**High-fat versus control diet: lipids in mouse sciatic nerve at 24 weeks**

Male C57BL/6 mice ate a 60% fat diet or a 10% fat control diet from 5 weeks of age, and whole sciatic nerves were collected at 24 weeks. Lipids were measured by negative-ion reversed-phase LC-MS. This high-fat feeding model is used to study obesity-associated peripheral neuropathy.

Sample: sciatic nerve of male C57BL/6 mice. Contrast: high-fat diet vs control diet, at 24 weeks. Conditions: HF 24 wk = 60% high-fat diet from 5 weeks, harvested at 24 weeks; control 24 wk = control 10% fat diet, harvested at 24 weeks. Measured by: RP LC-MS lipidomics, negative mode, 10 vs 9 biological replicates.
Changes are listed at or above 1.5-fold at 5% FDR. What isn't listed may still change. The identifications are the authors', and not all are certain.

Of 318 compounds tested, 12 were higher and 2 lower in “HF 24 wk” than in “control 24 wk”.

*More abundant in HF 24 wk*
metabolite	fold change	consistent replicates	q
FA 18:2	3.4×	10/10	0.0009
FA 20:2	2.4×	10/10	0.0002
PG 32:0	2.4×	10/10	0.0002
FA 18:1	2.3×	10/10	0.005
PE P-36:5	2.1×	10/10	0.0002
LPE 18:2	1.9×	10/10	0.003
Arachidonic acid	1.8×	9/10	0.02
FA 24:2	1.8×	8/10	0.01
PE P-34:0	1.7×	10/10	0.01
PE 44:3	1.6×	9/10	0.05
PE 36:4	1.6×	10/10	0.007
PE P-36:3	1.6×	10/10	0.0002

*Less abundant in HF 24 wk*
molecule	fold change	consistent replicates	q
PG 32:1	3×	9/10	0.04
PI 38:3	1.5×	10/10	0.002

Free fatty acids are among the largest increases: linoleic acid rises 3.4-fold, FA 20:2 2.4-fold, oleic acid 2.3-fold and arachidonic acid 1.8-fold. LPE 18:2 and several ethanolamine plasmalogens also rise. PG 32:1 falls 3-fold. Whole nerve carries epineurial adipose tissue, which expands with obesity and could add to the free fatty acid signal.